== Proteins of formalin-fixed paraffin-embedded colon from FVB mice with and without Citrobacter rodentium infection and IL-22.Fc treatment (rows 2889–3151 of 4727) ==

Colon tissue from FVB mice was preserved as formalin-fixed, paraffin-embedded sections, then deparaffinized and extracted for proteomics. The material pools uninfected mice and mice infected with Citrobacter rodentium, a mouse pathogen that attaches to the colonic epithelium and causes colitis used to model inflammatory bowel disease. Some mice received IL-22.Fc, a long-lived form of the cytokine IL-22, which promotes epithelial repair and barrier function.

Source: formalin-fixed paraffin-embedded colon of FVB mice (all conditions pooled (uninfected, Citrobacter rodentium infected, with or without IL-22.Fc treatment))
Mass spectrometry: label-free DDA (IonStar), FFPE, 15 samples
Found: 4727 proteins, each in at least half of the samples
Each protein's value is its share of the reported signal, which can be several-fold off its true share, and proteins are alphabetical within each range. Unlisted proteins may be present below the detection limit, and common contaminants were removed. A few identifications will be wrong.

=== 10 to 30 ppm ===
Actin-binding LIM protein 1 (Ablim1) [Q8K4G5]; Acyl-CoA dehydrogenase family member 11 (Acad11) [Q80XL6]; Acyl-coenzyme A thioesterase 2, mitochondrial (Acot2) [Q9QYR9]; Peroxisomal acyl-coenzyme A oxidase 3 (Acox3) [Q9EPL9]; Lysophosphatidic acid phosphatase type 6 (Acp6) [Q8BP40]; Malonate--CoA ligase ACSF3, mitochondrial (Acsf3) [Q3URE1]; Protein argonaute-1 (Ago1) [Q8CJG1]; Agrin (Agrn) [A2ASQ1]; Ferroptosis suppressor protein 1 (Aifm2) [Q8BUE4]; Angiogenin-4 (Ang4) [Q3TMQ6]; Ankyrin repeat and SAM domain-containing protein 4B (Anks4b) [Q8K3X6]; Apoptotic protease-activating factor 1 (Apaf1) [O88879]; C->U-editing enzyme APOBEC-2 (Apobec2) [Q9WV35]; Rho guanine nucleotide exchange factor 7 (Arhgef7) [Q9ES28]; Ataxin-2 (Atxn2) [O70305]; Beta-1,4-galactosyltransferase 1 (B4galt1) [P15535]; Bcl-2 homologous antagonist/killer (Bak1) [O08734]; Pre-mRNA-splicing factor SPF27 (Bcas2) [Q9D287]; Bcl-2-like protein 13 (Bcl2l13) [P59017]; Vesicle transport protein SEC20 (Bnip1) [Q6QD59]; Serine/threonine-protein kinase B-raf (Braf) [P28028]; Lys-63-specific deubiquitinase BRCC36 (Brcc3) [P46737]; C1GALT1-specific chaperone 1 (C1galt1c1) [Q9JMG2]; C5a anaphylatoxin chemotactic receptor 1 (C5ar1) [P30993]; N-acetylneuraminate (7)9-O-acetyltransferase (Casd1) [Q7TN73]; Coiled-coil and C2 domain-containing protein 1A (Cc2d1a) [Q8K1A6]; Coiled-coil domain-containing protein 148 (Ccdc148) [Q6P5U8]; Coiled-coil domain-containing protein 6 (Ccdc6) [D3YZP9]; Monocyte differentiation antigen CD14 (Cd14) [P10810].
Platelet glycoprotein 4 (Cd36) [Q08857]; Cadherin-related family member 2 (Cdhr2) [E9Q7P9]; Cyclin-dependent kinase 9 (Cdk9) [Q99J95]; Cell adhesion molecule CEACAM1 (Ceacam1) [P31809]; CDGSH iron-sulfur domain-containing protein 3, mitochondrial (Cisd3) [B1AR13]; CLK4-associating serine/arginine rich protein (Clasrp) [Q8CFC7]; Calmin (Clmn) [Q8C5W0]; Mitochondrial disaggregase (Clpb) [Q60649]; Citramalyl-CoA lyase, mitochondrial (Clybl) [Q8R4N0]; Calponin-2 (Cnn2) [Q08093]; Protein canopy homolog 3 (Cnpy3) [Q9DAU1]; Cytochrome c oxidase assembly factor 7 (Coa7) [Q921H9]; Cartilage oligomeric matrix protein (Comp) [Q9R0G6]; Cytochrome c oxidase assembly protein COX20, mitochondrial (Cox20) [Q9D7J4]; Carboxypeptidase E (Cpe) [Q00493]; Cleavage and polyadenylation specificity factor subunit 3 (Cpsf3) [Q9QXK7]; Crooked neck-like protein 1 (Crnkl1) [P63154]; Casein kinase I isoform gamma-3 (Csnk1g3) [Q8C4X2]; Cystatin-C (Cst3) [P21460]; NADPH oxidase 2 (Cybb) [Q61093]; DDB1- and CUL4-associated factor 13 (Dcaf13) [Q6PAC3]; Dephospho-CoA kinase domain-containing protein (Dcakd) [Q8BHC4]; Protein DDI1 homolog 2 (Ddi2) [A2ADY9]; D-dopachrome decarboxylase (Ddt) [O35215]; DnaJ homolog subfamily C member 11 (Dnajc11) [Q5U458]; DNA (cytosine-5)-methyltransferase 3A (Dnmt3a) [O88508]; Dihydropyrimidine dehydrogenase [NADP(+)] (Dpyd) [Q8CHR6]; Endothelin-converting enzyme 1 (Ece1) [Q4PZA2]; Translation initiation factor eIF2B subunit alpha (Eif2b1) [Q99LC8].
Neutrophil elastase (Elane) [Q3UP87]; Elongator complex protein 3 (Elp3) [Q9CZX0]; ER membrane protein complex subunit 4 (Emc4) [Q9CZX9]; Transcription and mRNA export factor ENY2 (Eny2) [Q9JIX0]; EPM2A-interacting protein 1 (Epm2aip1) [Q8VEH5]; DNA excision repair protein ERCC-6-like (Ercc6l) [Q8BHK9]; Epithelial splicing regulatory protein 2 (Esrp2) [Q8K0G8]; Transcription factor ETV6 (Etv6) [P97360]; Exocyst complex component 1 (Exoc1) [Q8R3S6]; Exocyst complex component 8 (Exoc8) [Q6PGF7]; Oxaloacetate tautomerase FAHD1, mitochondrial (Fahd1) [Q8R0F8]; Protein FAM107B (Fam107b) [Q3TGF2]; Glycosaminoglycan xylosylkinase (Fam20b) [Q8VCS3]; Protein FAM50A (Fam50a) [Q9WV03]; F-box only protein 22 (Fbxo22) [Q78JE5]; rRNA-processing protein FCF1 homolog (Fcf1) [Q9CTH6]; Four and a half LIM domains protein 2 (Fhl2) [O70433]; FH1/FH2 domain-containing protein 1 (Fhod1) [Q6P9Q4]; Dimethylaniline monooxygenase [N-oxide-forming] 2 (Fmo2) [Q8K2I3]; Forkhead box protein K1 (Foxk1) [P42128]; GA-binding protein alpha chain (Gabpa) [Q00422]; H/ACA ribonucleoprotein complex subunit 1 (Gar1) [Q9CY66]; 1,4-alpha-glucan-branching enzyme (Gbe1) [Q9D6Y9]; Guanylate-binding protein 5 (Gbp5) [Q8CFB4]; GRIP and coiled-coil domain-containing protein 1 (Gcc1) [Q9D4H2]; FAD-linked sulfhydryl oxidase ALR (Gfer) [P56213]; Growth hormone-inducible transmembrane protein (Ghitm) [Q91VC9]; Ganglioside GM2 activator (Gm2a) [Q60648]; Guanine nucleotide-binding protein-like 1 (Gnl1) [P36916].
Guanine nucleotide-binding protein-like 3 (Gnl3) [Q8CI11]; Glucosamine-6-phosphate deaminase 1 (Gnpda1) [O88958]; Golgin subfamily A member 2 (Golga2) [Q921M4]; Golgi SNAP receptor complex member 1 (Gosr1) [O88630]; G-rich sequence factor 1 (Grsf1) [Q8C5Q4]; General transcription factor 3C polypeptide 5 (Gtf3c5) [Q8R2T8]; Guanylate cyclase soluble subunit alpha-1 (Gucy1a1) [Q9ERL9]; Guanylate kinase (Guk1) [Q64520]; Glycogenin-1 (Gyg1) [Q9R062]; Hephaestin (Heph) [Q9Z0Z4]; HIRA-interacting protein 3 (Hirip3) [Q8BLH7]; Hydroxymethylglutaryl-CoA lyase, mitochondrial (Hmgcl) [P38060]; High mobility group nucleosome-binding domain-containing protein 3 (Hmgn3) [Q9DCB1]; 11-beta-hydroxysteroid dehydrogenase 1 (Hsd11b1) [P50172]; Ig gamma-1 chain C region secreted form (Ighg1) [P01868]; 2-hydroxyacyl-CoA lyase 2 (Ilvbl) [Q8BU33]; Phosphatidylinositol 3,4,5-trisphosphate 5-phosphatase 1 (Inpp5d) [Q9ES52]; Integrin alpha-V (Itgav) [P43406]; Inositol 1,4,5-trisphosphate-gated calcium channel ITPR2 (Itpr2) [Q9Z329]; Protein IWS1 homolog (Iws1) [Q8C1D8]; Lysine-specific demethylase 2A (Kdm2a) [P59997]; 3-ketodihydrosphingosine reductase (Kdsr) [Q6GV12]; Kinesin-like protein KIFC1 (Kifc1) [Q9QWT9]; Kynurenine--oxoglutarate transaminase 3 (Kyat3) [Q71RI9]; Ragulator complex protein LAMTOR2 (Lamtor2) [Q9JHS3]; Ragulator complex protein LAMTOR3 (Lamtor3) [O88653]; La-related protein 4B (Larp4b) [Q6A0A2]; Low-density lipoprotein receptor (Ldlr) [P35951]; LIM domain-containing protein 1 (Limd1) [Q9QXD8].
Protein LLP homolog (Llph) [Q9D945]; Leucine-rich repeat-containing protein 40 (Lrrc40) [Q9CRC8]; Lanosterol synthase (Lss) [Q8BLN5]; Luc7-like protein 3 (Luc7l3) [Q5SUF2]; Cell growth-regulating nucleolar protein (Lyar) [Q08288]; LYR motif-containing protein 4 (Lyrm4) [Q8K215]; E3 ubiquitin-protein transferase MAEA (Maea) [Q4VC33]; Methyl-CpG-binding domain protein 2 (Mbd2) [Q9Z2E1]; NADP-dependent malic enzyme (Me1) [P06801]; MICOS complex subunit MIC13 (Micos13) [Q8R404]; Myeloid leukemia factor 2 (Mlf2) [Q99KX1]; Mannose-P-dolichol utilization defect 1 protein (Mpdu1) [Q9R0Q9]; Large ribosomal subunit protein bL21m (Mrpl21) [Q9D1N9]; Large ribosomal subunit protein mL50 (Mrpl50) [Q8VDT9]; Small ribosomal subunit protein bS16m (Mrps16) [Q9CPX7]; Small ribosomal subunit protein mS40 (Mrps18b) [Q99N84]; Small ribosomal subunit protein mS23 (Mrps23) [Q8VE22]; Small ribosomal subunit protein mS35 (Mrps35) [Q8BJZ4]; Ribosome-recycling factor, mitochondrial (Mrrf) [Q9D6S7]; Metastasis-associated protein MTA1 (Mta1) [Q8K4B0]; NADH-ubiquinone oxidoreductase chain 5 (Mtnd5) [P03921]; Microtubule-associated tumor suppressor 1 homolog (Mtus1) [Q5HZI1]; Murinoglobulin-2 (Mug2) [P28666]; Myeloid-associated differentiation marker (Myadm) [O35682]; Myosin light chain 1/3, skeletal muscle isoform (Myl1) [P05977]; Myosin light chain 3 (Myl3) [P09542]; Myomesin-1 (Myom1) [Q62234]; Gamma-soluble NSF attachment protein (Napg) [Q9CWZ7]; Condensin complex subunit 2 (Ncaph) [Q8C156].
Nuclear cap-binding protein subunit 2 (Ncbp2) [Q9CQ49]; Nuclear cap-binding protein subunit 3 (Ncbp3) [Q8BZR9]; Nicastrin (Ncstn) [P57716]; Adaptin ear-binding coat-associated protein 2 (Necap2) [Q9D1J1]; E3 ubiquitin-protein ligase NEDD4-like (Nedd4l) [Q8CFI0]; Serine/threonine-protein kinase Nek7 (Nek7) [Q9ES74]; Nucleolar protein 16 (Nop16) [Q9CPT5]; NPC intracellular cholesterol transporter 2 (Npc2) [Q9Z0J0]; Cancer-related nucleoside-triphosphatase homolog (Ntpcr) [Q9CQA9]; Diphosphoinositol polyphosphate phosphohydrolase 2 (Nudt4) [Q8R2U6]; Opioid growth factor receptor (Ogfr) [Q99PG2]; Prolyl 4-hydroxylase subunit alpha-1 (P4ha1) [Q60715]; Polyadenylate-binding protein 2 (Pabpn1) [Q8CCS6]; Pre-B-cell leukemia transcription factor-interacting protein 1 (Pbxip1) [Q3TVI8]; Phosducin-like protein 3 (Pdcl3) [Q8BVF2]; 2',5'-phosphodiesterase 12 (Pde12) [Q3TIU4]; Prefoldin subunit 1 (Pfdn1) [Q9CWM4]; 14 kDa phosphohistidine phosphatase (Phpt1) [Q9DAK9]; GPI-anchor transamidase (Pigk) [Q9CXY9]; GPI-anchor transamidase component PIGT (Pigt) [Q8BXQ2]; Phosphatidylserine decarboxylase proenzyme, mitochondrial (Pisd) [Q8BSF4]; Phospholipase A and acyltransferase 3 (Plaat3) [Q8R3U1]; 1-phosphatidylinositol 4,5-bisphosphate phosphodiesterase eta-1 (Plch1) [Q4KWH5]; Plasminogen receptor (KT) (Plgrkt) [Q9D3P8]; Multifunctional procollagen lysine hydroxylase and glycosyltransferase LH3 (Plod3) [Q9R0E1]; Polymerase delta-interacting protein 2 (Poldip2) [Q91VA6]; DNA-directed RNA polymerases I and III subunit RPAC1 (Polr1c) [P52432]; Serum paraoxonase/arylesterase 2 (Pon2) [Q62086]; Peptidyl-prolyl cis-trans isomerase H (Ppih) [Q9D868].
Serine/threonine-protein phosphatase 4 regulatory subunit 1 (Ppp4r1) [Q8K2V1]; Serine/threonine-protein phosphatase 4 regulatory subunit 3A (Ppp4r3a) [Q6P2K6]; 5'-AMP-activated protein kinase subunit gamma-2 (Prkag2) [Q91WG5]; Protein kinase C theta type (Prkcq) [Q02111]; U4/U6 small nuclear ribonucleoprotein Prp31 (Prpf31) [Q8CCF0]; Phosphoribosyl pyrophosphate synthase-associated protein 2 (Prpsap2) [Q8R574]; Proteasome subunit beta type-10 (Psmb10) [O35955]; Proteasome assembly chaperone 2 (Psmg2) [Q9EST4]; N-acetyltaurine hydrolase (Pter) [Q60866]; Prostaglandin G/H synthase 1 (Ptgs1) [P22437]; Tyrosine-protein phosphatase non-receptor type 12 (Ptpn12) [P35831]; Tyrosine-protein phosphatase non-receptor type 9 (Ptpn9) [O35239]; Ras-related protein Rab-27B (Rab27b) [Q99P58]; Ras-related protein Rab-35 (Rab35) [Q6PHN9]; Rab3 GTPase-activating protein catalytic subunit (Rab3gap1) [Q80UJ7]; Rab-like protein 6 (Rabl6) [Q5U3K5]; Serine hydrolase RBBP9 (Rbbp9) [O88851]; RNA-binding protein 26 (Rbm26) [Q6NZN0]; RNA-binding protein 28 (Rbm28) [Q8CGC6]; Retinol-binding protein 1 (Rbp1) [Q00915]; Retinol dehydrogenase 10 (Rdh10) [Q8VCH7]; Replication factor C subunit 3 (Rfc3) [Q8R323]; Rho-related GTP-binding protein RhoB (Rhob) [P62746]; mRNA cap guanine-N(7) methyltransferase (Rnmt) [Q9D0L8]; Ribosomal protein S6 kinase alpha-4 (Rps6ka4) [Q9Z2B9]; Ribosomal RNA-processing protein 7 homolog A (Rrp7a) [Q9D1C9]; Scaffold attachment factor B1 (Safb) [D3YXK2]; Somatomedin-B and thrombospondin type-1 domain-containing protein (Sbspon) [Q3UPR9]; SCY1-like protein 2 (Scyl2) [Q8CFE4].
Nucleoporin SEH1 (Seh1l) [Q8R2U0]; O-phosphoseryl-tRNA(Sec) selenium transferase (Sepsecs) [Q6P6M7]; Serine protease inhibitor A3G (Serpina3g) [Q5I2A0]; Plasma protease C1 inhibitor (Serping1) [P97290]; Small G protein signaling modulator 3 (Sgsm3) [Q8VCZ6]; SH2 domain-containing protein 4A (Sh2d4a) [Q9D7V1]; Sodium bicarbonate cotransporter 3 (Slc4a7) [Q8BTY2]; Electroneutral sodium bicarbonate exchanger 1 (Slc4a8) [Q8JZR6]; Sodium/hydrogen exchanger 8 (Slc9a8) [Q8R4D1]; Sortilin (Sort1) [Q6PHU5]; Kunitz-type protease inhibitor 1 (Spint1) [Q9R097]; SPRY domain-containing protein 4 (Spryd4) [Q91WK1]; SRSF protein kinase 1 (Srpk1) [O70551]; Alpha-N-acetylgalactosaminide alpha-2,6-sialyltransferase 2 (St6galnac2) [P70277]; Signal transducing adapter molecule 2 (Stam2) [O88811]; Serine/threonine-protein kinase 38 (Stk38) [Q91VJ4]; Syntaxin-5 (Stx5) [Q8K1E0]; Surfeit locus protein 6 (Surf6) [P70279]; Syncollin (Sycn) [Q8VCK7]; Symplekin (Sympk) [Q80X82]; Nesprin-2 (Syne2) [Q6ZWQ0]; TBC1 domain family member 5 (Tbc1d5) [Q80XQ2]; Transducin beta-like protein 3 (Tbl3) [Q8C4J7]; THO complex subunit 5 homolog (Thoc5) [Q8BKT7]; Mitochondrial import inner membrane translocase subunit Tim8 B (Timm8b) [P62077]; Transmembrane protein 11, mitochondrial (Tmem11) [Q8BK08]; Transmembrane protein 238 (Tmem238) [A9JSM3]; Transmembrane protein 9B (Tmem9b) [Q9JJR8]; Troponin T, slow skeletal muscle (Tnnt1) [O88346].
Tensin-2 (Tns2) [Q8CGB6]; Target of EGR1 protein 1 (Toe1) [Q9D2E2]; Thiopurine S-methyltransferase (Tpmt) [O55060]; Transformer-2 protein homolog alpha (Tra2a) [Q6PFR5]; Thioredoxin-like protein 1 (Txnl1) [Q8CDN6]; Thymidylate synthase (Tyms) [P07607]; Ubiquitin domain-containing protein UBFD1 (Ubfd1) [Q78JW9]; Ubiquitin carboxyl-terminal hydrolase isozyme L1 (Uchl1) [Q9R0P9]; Ubiquitin carboxyl-terminal hydrolase isozyme L4 (Uchl4) [P58321]; Ubiquitin recognition factor in ER-associated degradation protein 1 (Ufd1) [P70362]; Ufm1-specific protease 2 (Ufsp2) [Q99K23]; Ubiquinol-cytochrome-c reductase complex assembly factor 3 (Uqcc3) [Q8K2T4]; Nucleolar pre-ribosomal-associated protein 1 (Urb1) [Q571H0]; Ubiquitin carboxyl-terminal hydrolase 19 (Usp19) [Q3UJD6]; U3 small nucleolar RNA-associated protein 18 homolog (Utp18) [Q5SSI6]; U3 small nucleolar RNA-associated protein 4 homolog (Utp4) [Q8R2N2]; Protein VAC14 homolog (Vac14) [Q80WQ2]; Vacuolar protein sorting-associated protein 51 homolog (Vps51) [Q3UVL4]; Vacuolar protein sorting-associated protein 53 homolog (Vps53) [Q8CCB4]; WW domain-containing adapter protein with coiled-coil (Wac) [Q924H7]; WASH complex subunit 5 (Washc5) [Q8C2E7]; WD repeat-containing protein 26 (Wdr26) [Q8C6G8]; pre-mRNA 3' end processing protein WDR33 (Wdr33) [Q8K4P0]; WD repeat-containing protein 43 (Wdr43) [Q6ZQL4]; WD repeat-containing protein 46 (Wdr46) [Q9Z0H1]; Methylosome protein WDR77 (Wdr77) [Q99J09]; Protein wntless homolog (Wls) [Q6DID7]; Serine/threonine-protein kinase WNK1 (Wnk1) [P83741]; Synaptobrevin homolog YKT6 (Ykt6) [Q9CQW1].
Z-DNA-binding protein 1 (Zbp1) [Q9QY24]; AN1-type zinc finger protein 6 (Zfand6) [Q9DCH6].